# rCG_36369, RCG36369, isoform CRA_b, Rattus norvegicus [A6IQ98]

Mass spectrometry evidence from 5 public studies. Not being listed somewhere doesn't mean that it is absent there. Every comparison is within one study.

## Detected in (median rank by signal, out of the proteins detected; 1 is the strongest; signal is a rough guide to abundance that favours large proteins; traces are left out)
- INS-1E cells	#740 of 2500 (1 study)
- cardiomyocytes	#940 of 4000 (1 study)
- visual cortex	#940 of 1900 (1 study)
- biotube graft	#950 of 1600 (1 study)
- liver	#2300 of 3500 (1 study)